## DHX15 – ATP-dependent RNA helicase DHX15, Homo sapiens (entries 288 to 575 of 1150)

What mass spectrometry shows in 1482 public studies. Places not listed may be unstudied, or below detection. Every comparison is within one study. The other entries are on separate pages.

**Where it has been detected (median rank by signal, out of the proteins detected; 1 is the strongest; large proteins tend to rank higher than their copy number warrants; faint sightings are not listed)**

  CHME3 cells	rank 370 of 3800 (1 study)
  THP-1 cells	rank 400 of 4400 (20 studies, middle half 330 to 520)
  kidney tubular epithelial cells	rank 570 of 9200 (1 study)
  OKF6/TERT1 cells	rank 390 of 4100 (1 study)
  PEER cells	rank 350 of 3400 (1 study)
  BJ-5ta cells	rank 480 of 6400 (1 study)
  22Rv1 cells	rank 430 of 5100 (9 studies, middle half 300 to 480)
  ovarian carcinoma	rank 400 of 4400 (1 study)
  PEO1 cells	rank 480 of 6300 (1 study)
  HT-29 cells	rank 510 of 7100 (6 studies, 400 to 810)
  K562 cells	rank 470 of 5900 (24 studies, middle half 340 to 710)
  cultured breast cell line	rank 510 of 6900 (1 study)
  PC-3 cells	rank 440 of 5200 (9 studies, middle half 280 to 770)
  pericytes	rank 490 of 6500 (1 study)
  peripheral blood mononuclear cells	rank 470 of 5900 (5 studies, 160 to 1300)
  fibroblasts (Homo sapiens with human cytomegalovirus)	rank 500 of 6600 (1 study)
  CD34+ bone marrow cells	rank 390 of 4100 (1 study)
  ovarian tumor	rank 530 of 7300 (3 studies, 500 to 770)
  fibroblasts	rank 470 of 5700 (6 studies, 300 to 1000)
  luminal progenitor cells	rank 470 of 5800 (1 study)
  SW480 and SW620 cells	rank 370 of 3700 (1 study)
  Ishikawa cells	rank 450 of 5400 (2 studies, 180 to 720)
  HPNE cells	rank 440 of 4900 (1 study)
  WM-266-4 cells	rank 310 of 2500 (1 study)
  SUP-T1 cells	rank 330 of 2700 (2 studies, 210 to 440)
  neural stem cells	rank 580 of 8400 (2 studies, 530 to 620)
  cardiac organoids	rank 440 of 5000 (2 studies, 330 to 560)
  HT-1080 cells	rank 450 of 5000 (5 studies, 200 to 800)
  A549-ACE2 cells	rank 480 of 5700 (3 studies, 390 to 770)
  IGROV1 cells	rank 460 of 5200 (1 study)
  AsPC-1 cells	rank 400 of 4000 (3 studies, 360 to 680)
  U-87 MG cells	rank 460 of 5200 (4 studies, 340 to 740)
  brainstem organoids	rank 350 of 3000 (1 study)
  low-grade serous ovarian carcinoma cell lines	rank 470 of 5500 (1 study)
  skin tumor	rank 520 of 6500 (1 study)
  RT-112 cells	rank 320 of 2600 (2 studies, 240 to 410)
  intrahepatic cholangiocarcinoma cell lines	rank 330 of 2700 (1 study)
  H4 neuroglioma cells	rank 380 of 3500 (1 study)
  LN-229 cells	rank 290 of 2000 (2 studies, 170 to 400)
  DAOY cells	rank 500 of 5900 (2 studies, 460 to 530)
  A2780 cells	rank 510 of 6100 (4 studies, 410 to 980)
  EGI-1 cells	rank 490 of 5800 (1 study)
  placenta barrier model	rank 540 of 7000 (1 study)
  SK-N-SH cells	rank 370 of 3300 (1 study)
  SW1990 cells	rank 540 of 7000 (1 study)
  iPSC-derived dopaminergic neurons	rank 610 of 8800 (1 study)
  teratoma	rank 380 of 3400 (1 study)
  A549-ACE2 cells (Homo sapiens with Severe acute respiratory syndrome coronavirus 2)	rank 490 of 5700 (3 studies, 400 to 780)
  A-498 cells	rank 480 of 5300 (2 studies, 440 to 520)
  breast cell lines	rank 320 of 2300 (1 study)
  liver sinusoidal endothelial cells	rank 540 of 6800 (1 study)
  HLE-B3 cells	rank 450 of 4600 (1 study)
  monocytes (Homo sapiens with Zika virus)	rank 350 of 2800 (1 study)
  VCaP cells	rank 520 of 6300 (2 studies, 320 to 730)
  HK-2 cells (Homo sapiens with Severe acute respiratory syndrome coronavirus 2)	rank 440 of 4300 (1 study)
  JHOC-5 cells	rank 550 of 6900 (2 studies, 360 to 740)
  A1847 cells	rank 440 of 4400 (1 study)
  astrocytes	rank 420 of 4000 (3 studies, 190 to 720)
  LNCaP cells	rank 470 of 5000 (8 studies, middle half 400 to 500)
  SK-N-SH cells (Homo sapiens with Japanese encephalitis virus)	rank 380 of 3200 (1 study)
  HepG2 cells	rank 520 of 6000 (20 studies, middle half 420 to 670)
  telencephalic organoids	rank 520 of 5900 (1 study)
  NCI-H838 cells	rank 380 of 3100 (1 study)
  ChiPS4 cells	rank 420 of 3900 (1 study)
  neural stem cell spheroids	rank 350 of 2600 (1 study)
  BT-20 cells	rank 530 of 6000 (2 studies, 220 to 830)
  KG-1 cells	rank 530 of 6000 (1 study)
  chronic lymphocytic leukemia cells	rank 420 of 3800 (3 studies, 280 to 430)
  regulatory T cells	rank 380 of 3100 (1 study)
  SKOV3-IP1 cells	rank 540 of 6300 (1 study)
  patient-derived tumoroids	rank 560 of 6600 (1 study)
  conventional CD4+ T cells	rank 380 of 3000 (1 study)
  A549 cells (Homo sapiens with Severe acute respiratory syndrome coronavirus 2)	rank 440 of 4100 (4 studies, 350 to 690)
  mammary epithelial and breast cancer cell lines	rank 450 of 4300 (1 study)
  UMRC-2 cells	rank 340 of 2400 (1 study)
  umbilical cord blood	rank 330 of 2200 (1 study)
  Caco-2 cells	rank 470 of 4500 (7 studies, 270 to 1200)
  dermal microvascular endothelial cells	rank 570 of 6700 (2 studies, 150 to 1000)
  CD3+ T cells	rank 390 of 3100 (1 study)
  craniopharyngioma	rank 420 of 3600 (1 study)
  A431 cells	rank 550 of 6200 (4 studies, 300 to 700)
  T47D cells	rank 460 of 4300 (8 studies, middle half 370 to 700)
  MIA PaCa-2 cells	rank 500 of 5100 (13 studies, middle half 410 to 730)
  MV4-11 cells	rank 560 of 6300 (6 studies, 350 to 630)
  HMy2.C1R cells	rank 620 of 7700 (1 study)
  intermediate monocytes	rank 460 of 4100 (1 study)
  SK-N-SH cells (Homo sapiens with West Nile virus)	rank 400 of 3200 (1 study)
  SeAx cells	rank 420 of 3500 (1 study)
  iPSC-derived neurons	rank 590 of 6800 (6 studies, 76 to 1200)
  NCI-H292 cells	rank 320 of 2000 (1 study)
  hTERT RPE-1 cells	rank 610 of 7100 (3 studies, 410 to 870)
  RPTEC/TERT1 cells	rank 420 of 3300 (2 studies, 360 to 480)
  H441 cells	rank 630 of 7600 (3 studies, 510 to 690)
  imBMEP-A cells	rank 430 of 3500 (1 study)
  AC16 cells	rank 580 of 6500 (2 studies, 540 to 620)
  activated CD4+ T cells	rank 430 of 3400 (1 study)
  RMG-1 cells	rank 370 of 2500 (1 study)
  HK-2 cells	rank 500 of 4600 (2 studies, 480 to 520)
  MCF7 cells	rank 480 of 4200 (37 studies, middle half 300 to 610)
  mobilized peripheral blood CD34+ cells	rank 670 of 8300 (1 study)
  iPSC-derived myoblasts	rank 560 of 5700 (1 study)
  HBEC3-KT cells	rank 500 of 4600 (1 study)
  colon cancer cells	rank 580 of 6100 (1 study)
  SW48 cells	rank 430 of 3400 (1 study)
  SK-N-SH cells (Homo sapiens with Severe acute respiratory syndrome coronavirus 2)	rank 510 of 4600 (1 study)
  DU145 cells	rank 590 of 6200 (2 studies, 430 to 740)
  AML cells	rank 570 of 5800 (4 studies, 120 to 1100)
  LPS141 cells	rank 610 of 6600 (1 study)
  lymphoma cell lines	rank 720 of 9100 (1 study)
  organotypic epidermis	rank 620 of 6700 (1 study)
  leukemic stem/progenitor cells	rank 670 of 7800 (1 study)
  MCF7-TR cells	rank 420 of 3100 (1 study)
  prostate tumor xenograft	rank 290 of 1500 (1 study)
  MM.1S cells	rank 570 of 5600 (8 studies, middle half 430 to 660)
  spleen	rank 430 of 3200 (1 study)
  ACHN cells	rank 440 of 3400 (1 study)
  triple-negative breast cancer cells	rank 360 of 2300 (1 study)
  UPMM3 cells	rank 430 of 3200 (1 study)
  WPMY-1 cells	rank 420 of 3100 (1 study)
  LP-1 cells	rank 690 of 8100 (1 study)
  melanoma	rank 660 of 7300 (3 studies, 300 to 690)
  choroid plexus organoids	rank 610 of 6300 (1 study)
  osteoblasts	rank 650 of 7100 (1 study)
  NCH82 cells	rank 400 of 2600 (1 study)
  EA.hy926 cells	rank 690 of 7900 (2 studies, 310 to 1100)
  Huh7 cells (Homo sapiens with Dengue virus)	rank 330 of 1800 (1 study)
  NIH:OVCAR-3 cells	rank 550 of 4900 (1 study)
  low-density neutrophils	rank 450 of 3200 (1 study)
  iPSC-derived midbrain progenitor cells	rank 640 of 6700 (1 study)
  pancreatic tumor epithelium	rank 440 of 3200 (1 study)
  PL45 cells	rank 390 of 2500 (1 study)
  OVCAR-3 cells	rank 680 of 7300 (3 studies, 460 to 930)
  metastatic pancreatic ductal adenocarcinoma tumor	rank 660 of 7000 (1 study)
  induced neurons	rank 610 of 5900 (5 studies, 220 to 1000)
  internal thoracic artery endothelial cells	rank 440 of 3000 (1 study)
  T cells	rank 490 of 3700 (7 studies, 280 to 980)
  HPAF-II cells	rank 490 of 3800 (2 studies, 330 to 660)
  breast tumor	rank 480 of 3700 (8 studies, middle half 430 to 520)
  ARPE-19 cells	rank 650 of 6600 (2 studies, 380 to 920)
  H460 cells	rank 560 of 4800 (2 studies, 330 to 780)
  BT12 cells	rank 390 of 2400 (1 study)
  ACH-3P cells	rank 410 of 2600 (1 study)
  Expi293F cells	rank 470 of 3400 (1 study)
  Capan-2 cells	rank 400 of 2400 (3 studies, 270 to 510)
  stem cell-derived islets	rank 560 of 4700 (1 study)
  prostate cancer cells	rank 550 of 4500 (4 studies, 210 to 890)
  Caki-1 cells	rank 430 of 2800 (2 studies)
  embryo	rank 280 of 1200 (1 study)
  OPM-2 cells	rank 740 of 8100 (1 study)
  HEK293T cells (Homo sapiens with Human immunodeficiency virus 1)	rank 230 of 800 (1 study)
  OE33 cells	rank 560 of 4600 (2 studies, 390 to 730)
  pericytes (Homo sapiens with Human immunodeficiency virus 1 with Severe acute respiratory syndrome coronavirus 2)	rank 670 of 6500 (1 study)
  metastatic tumor	rank 380 of 2100 (1 study)
  AMO-1 cells	rank 520 of 3900 (2 studies, 260 to 780)
  THP-1 macrophages	rank 530 of 4000 (10 studies, middle half 380 to 830)
  HCC827 cells	rank 560 of 4500 (2 studies, 550 to 560)
  C1R cells	rank 400 of 2200 (1 study)
  induced regulatory T cells	rank 490 of 3500 (1 study)
  NCI-H2030 cells	rank 630 of 5600 (2 studies, 400 to 860)
  OE19 cells	rank 480 of 3200 (1 study)
  Caki-2 cells	rank 480 of 3300 (1 study)
  nasal epithelium ALI culture (Homo sapiens with Severe acute respiratory syndrome coronavirus 2)	rank 560 of 4300 (1 study)
  bone marrow leukemic blasts	rank 400 of 2200 (1 study)
  BE(2)-C cells	rank 630 of 5400 (2 studies, 620 to 650)
  SK-OV-3 cells	rank 570 of 4400 (4 studies, 360 to 920)
  kidney tubulointerstitium	rank 710 of 6800 (1 study)
  RPE1 cells	rank 470 of 3000 (5 studies, 150 to 620)
  MRC-5 cells	rank 590 of 4700 (2 studies, 480 to 700)
  iPSC-derived cortical neurons	rank 640 of 5500 (2 studies, 570 to 700)
  HUVEC-CS cells	rank 660 of 5900 (1 study)
  Huh7 cells (Homo sapiens with Zika virus)	rank 370 of 1800 (1 study)
  nasal epithelium ALI culture	rank 570 of 4300 (1 study)
  NBL-S cells	rank 540 of 3900 (1 study)
  stem cell-derived cardiomyocyte aggregates	rank 550 of 4000 (1 study)
  iPSC-derived cardiomyocytes	rank 590 of 4600 (8 studies, middle half 480 to 780)
  LX-2 cells	rank 750 of 7300 (2 studies, 630 to 870)
  placental villi	rank 500 of 3200 (1 study)
  SK-BR-3 cells	rank 660 of 5600 (3 studies, 310 to 880)
  T24 cells	rank 580 of 4400 (4 studies, 110 to 1200)
  SK-N-BE(2)-C cells	rank 610 of 4700 (1 study)
  HUVEC	rank 690 of 6000 (7 studies, 350 to 1000)
  pericytes (Homo sapiens with Severe acute respiratory syndrome coronavirus 2)	rank 720 of 6500 (1 study)
  small airway	rank 460 of 2600 (1 study)
  retina	rank 570 of 4100 (2 studies, 340 to 810)
  maternal-fetal contact region	rank 310 of 1200 (1 study)
  MD55A3 cells	rank 790 of 7700 (1 study)
  IMR-90 cells	rank 780 of 7500 (1 study)
  dermal lymphatic endothelial cells	rank 620 of 4600 (1 study)
  iPSC-derived microglia	rank 730 of 6500 (3 studies, 550 to 960)
  epidermal keratinocytes	rank 530 of 3400 (2 studies, 430 to 640)
  LN-18 cells	rank 440 of 2300 (1 study)
  honeycomb cyst airway	rank 550 of 3500 (1 study)
  NCI-H23 cells	rank 680 of 5400 (2 studies)
  HSC-6 cells	rank 520 of 3200 (1 study)
  kidney organoids	rank 570 of 3800 (2 studies, 450 to 700)
  H1792 cells	rank 500 of 2900 (1 study)
  KMS-34 cells	rank 630 of 4700 (1 study)
  HPAC cells	rank 460 of 2400 (3 studies, 340 to 620)
  hematopoietic stem cells	rank 550 of 3500 (1 study)
  bone marrow stromal stem cells	rank 560 of 3700 (1 study)
  lung adenocarcinoma cells	rank 700 of 5600 (3 studies, 53 to 900)
  cholangiocytes	rank 810 of 7500 (1 study)
  NUGC cells	rank 450 of 2200 (1 study)
  451Lu cells	rank 590 of 4000 (1 study)
  pancreatic islets	rank 640 of 4700 (3 studies, 430 to 880)
  Huh7 xenograft tumor (Homo sapiens with Mus musculus)	rank 630 of 4400 (1 study)
  pancreatic stellate cells	rank 620 of 4200 (1 study)
  limbal epithelial stem cells	rank 610 of 4100 (1 study)
  iPSC-derived neural stem cells (Homo sapiens with Dengue virus)	rank 370 of 1500 (1 study)
  Purkinje cells	rank 560 of 3400 (1 study)
  brain endothelial cells	rank 880 of 8500 (1 study)
  MUTZ-3 cells	rank 620 of 4200 (1 study)
  pelvis	rank 710 of 5400 (1 study)
  OVCAR-8 cells	rank 750 of 6000 (3 studies, 340 to 820)
  iPSC-derived neural stem cells (Homo sapiens with Zika virus)	rank 370 of 1500 (1 study)
  iPSC-derived neural stem cells	rank 370 of 1500 (1 study)
  placental villi (Homo sapiens with Zika virus)	rank 550 of 3200 (1 study)
  pelvis bone marrow	rank 720 of 5500 (1 study)
  HEL cells	rank 720 of 5500 (1 study)
  HaCaT cells	rank 490 of 2500 (9 studies, middle half 440 to 760)
  skull	rank 640 of 4200 (2 studies, 570 to 700)
  skin-derived mast cells	rank 630 of 4100 (1 study)
  colorectal tumor	rank 630 of 4000 (5 studies, 480 to 1600)
  cortical neurons	rank 460 of 2200 (1 study)
  Huh7 cells (Homo sapiens with Poliovirus)	rank 420 of 1800 (1 study)
  H1688 cells	rank 460 of 2200 (1 study)
  MKN cells	rank 470 of 2200 (1 study)
  cartilage chondrocytes	rank 560 of 3100 (1 study)
  MAST109 cells	rank 940 of 8700 (1 study)
  SK-MEL-239 cells	rank 690 of 4700 (1 study)
  AGS cells	rank 740 of 5300 (3 studies, 440 to 780)
  UPMM2 cells	rank 550 of 3000 (1 study)
  C-33 A cells	rank 380 of 1400 (1 study)
  Panc-1 cells	rank 740 of 5300 (9 studies, middle half 560 to 890)
  pancreatic cancer cell lines	rank 600 of 3500 (1 study)
  dentate gyrus	rank 710 of 4900 (1 study)
  testis	rank 640 of 3900 (2 studies, 420 to 850)
  KGN cells	rank 660 of 4100 (3 studies, 430 to 1200)
  jejunal enteroids	rank 840 of 6700 (1 study)
  mesangial cells	rank 850 of 6800 (1 study)
  kidney endothelial cells	rank 950 of 8500 (1 study)
  midbrain organoids	rank 680 of 4400 (2 studies, 640 to 720)
  colon organoids	rank 600 of 3300 (3 studies, 290 to 600)
  A549-ACE2 cells (Homo sapiens with Severe acute respiratory syndrome-related coronavirus)	rank 780 of 5700 (1 study)
  KCNR cells	rank 970 of 8700 (1 study)
  glioblastoma cells	rank 740 of 5000 (6 studies, 150 to 1100)
  vertebra bone marrow	rank 770 of 5400 (1 study)
  LGG275 astrocytoma cells	rank 760 of 5300 (1 study)
  Mast97 cells	rank 980 of 8700 (1 study)
  bronchial epithelial cells (Homo sapiens with Severe acute respiratory syndrome-related coronavirus)	rank 770 of 5400 (1 study)
  aortic endothelial cells	rank 830 of 6100 (2 studies, 730 to 920)
  prostate cancer organoids	rank 890 of 7100 (1 study)
  786-O cells	rank 460 of 1900 (2 studies, 350 to 570)
  ES-2 cells	rank 740 of 4800 (1 study)
  MNT-1 cells	rank 800 of 5800 (2 studies, 750 to 860)
  KURAMOCHI cells	rank 760 of 5100 (1 study)
  THP-1 cells (Homo sapiens with Mycobacterium marinum)	rank 590 of 3100 (1 study)
  MEG-01 cells	rank 910 of 7300 (2 studies, 530 to 1300)
  H226 cells	rank 600 of 3100 (1 study)
  Huh-7 Lunet cells	rank 560 of 2700 (1 study)
  CD8+ T cell clones	rank 570 of 2800 (1 study)
  lung tumor	rank 740 of 4700 (5 studies, 400 to 1500)
  iPSC-derived astrocytes	rank 890 of 6800 (4 studies, 430 to 1100)
  trophectoderm stem cells	rank 590 of 3000 (1 study)
  brain organoids (Homo sapiens with Oropouche virus)	rank 780 of 5200 (1 study)
  articular chondrocytes	rank 920 of 7200 (1 study)
  exocrine pancreas	rank 820 of 5800 (2 studies, 600 to 1000)
  adipose tissue mast cells	rank 590 of 3000 (1 study)
  bone marrow	rank 680 of 3800 (2 studies, 640 to 710)
  colorectal adenoma	rank 790 of 5200 (2 studies, 700 to 870)
  oral squamous cell carcinoma tissue	rank 450 of 1700 (1 study)
  head and neck squamous cell carcinoma tumor	rank 1000 of 9200 (1 study)
  bronchial epithelial cells (Homo sapiens with Severe acute respiratory syndrome coronavirus 2)	rank 800 of 5400 (1 study)
  lung endothelial cells	rank 1000 of 8500 (1 study)
  meibomian gland carcinoma cells	rank 670 of 3800 (1 study)
  ERα-CALUX cells	rank 760 of 4700 (1 study)
  keratinocytes	rank 710 of 4100 (6 studies, 300 to 1300)
  endothelial colony forming cells	rank 1000 of 8300 (1 study)
  cancer-associated fibroblasts	rank 910 of 6700 (2 studies, 610 to 1200)
  hCMEC/D3 cells	rank 820 of 5500 (2 studies, 340 to 1300)
  dental pulp stem cells	rank 730 of 4400 (1 study)
  vertebra	rank 840 of 5700 (1 study)
  RPMI-8226 cells	rank 780 of 4900 (3 studies, 470 to 800)
  pancreatic tumor	rank 810 of 5100 (4 studies, 620 to 980)
  HPDE cells	rank 570 of 2500 (1 study)
  MCF10A cells	rank 660 of 3400 (11 studies, middle half 340 to 840)
  skin fibroblasts	rank 710 of 3900 (10 studies, middle half 510 to 1100)
  endometrial organoids	rank 370 of 1100 (1 study)